## Bacillus subtilis atpC, ATP synthase epsilon chain [P37812]

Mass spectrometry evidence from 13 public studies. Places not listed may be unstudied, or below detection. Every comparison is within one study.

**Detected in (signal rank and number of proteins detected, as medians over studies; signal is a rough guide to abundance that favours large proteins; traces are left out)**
spores and germinating cells | #320 of 1500 (1 study)
cultured cells | #350 of 1700 (8 studies, middle half 270 to 390)
pellicle biofilm | #560 of 2500 (1 study)
spores | #500 of 1500 (2 studies, 340 to 660)

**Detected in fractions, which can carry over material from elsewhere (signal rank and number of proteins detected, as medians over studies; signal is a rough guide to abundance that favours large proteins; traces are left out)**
cultured cells, soluble fraction | #250 of 1700 (1 study)
cultured cells, cytosol | #300 of 1100 (1 study)

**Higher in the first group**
pellicle biofilm of Bacillus subtilis NCIB 3610 | 32 h vs 8 h of biofilm growth | 1.5× (n=3)

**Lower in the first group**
Bacillus subtilis strain 168 (KM0) cells grown in mineral salt medium | 75 g/L surfactin (10 min) vs untreated | 1.5× (n=3)
Bacillus subtilis PY79 wild-type cells | 3% ethanol (60 min) vs untreated | 1.7× (n=3)